Mus musculus Gtf2ird2 – General transcription factor II-I repeat domain-containing protein 2

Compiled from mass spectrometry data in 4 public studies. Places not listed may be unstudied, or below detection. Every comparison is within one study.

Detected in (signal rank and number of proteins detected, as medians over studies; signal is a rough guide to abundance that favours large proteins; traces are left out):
* colon (Mus musculus with Citrobacter rodentium)	rank 2400 of 4700 (1 study)
* embryonic fibroblasts	rank 4200 of 6400 (1 study)

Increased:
* sorted male germ cells from mouse testis | zygotene vs leptotene spermatocytes | 1.7x (n=3)

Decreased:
* testes of adult mice | Mov10l1 conditional knockout vs littermate control | 1.8x (n=5)